# ATRN, Attractin in Equus caballus [A0A5F5PZX4]

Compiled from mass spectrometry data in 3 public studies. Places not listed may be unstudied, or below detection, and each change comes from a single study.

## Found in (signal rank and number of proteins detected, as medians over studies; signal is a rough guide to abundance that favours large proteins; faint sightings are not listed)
- right atrium	#1800 of 3000 (1 study)
- left atrium	#1800 of 3100 (1 study)
- superficial digital flexor tendon	#2700 of 4600 (1 study)
- common digital extensor tendon	#2600 of 3800 (1 study)

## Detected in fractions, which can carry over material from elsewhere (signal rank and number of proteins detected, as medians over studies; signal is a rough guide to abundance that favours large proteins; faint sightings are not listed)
- blood plasma, depleted of abundant proteins	#63 of 930 (1 study)